== carB Carbamoyl-phosphate synthase, large subunit, Flavobacterium johnsoniae ==

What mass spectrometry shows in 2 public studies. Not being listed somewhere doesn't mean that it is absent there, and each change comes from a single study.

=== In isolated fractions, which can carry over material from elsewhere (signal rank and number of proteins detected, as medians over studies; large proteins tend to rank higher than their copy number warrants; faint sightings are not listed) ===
cultured cells, soluble fraction; rank 120 of 2400 (1 study)
cultured cells, culture medium; rank 250 of 1200 (1 study)
cultured cells, membranes; rank 380 of 1700 (2 studies, 300 to 450)